polynucleotide adenylyltransferase (Dmel\CG46385) in Drosophila melanogaster [A0A4P7VA97]

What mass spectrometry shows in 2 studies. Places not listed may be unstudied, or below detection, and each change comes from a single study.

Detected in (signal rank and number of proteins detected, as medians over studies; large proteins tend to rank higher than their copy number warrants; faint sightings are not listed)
• larva [rank 2700 of 5000 (1 study)]
• prepupa [rank 3600 of 6900 (1 study)]

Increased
• Lsp2 knockdown vs control, in Drosophila melanogaster prepupae: 1.5x (n=6)

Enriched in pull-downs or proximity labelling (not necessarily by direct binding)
• UV crosslinked vs non-crosslinked, in oligo-dT polyA+ RNA pull-downs from Drosophila S2 cells: 21x (n=3)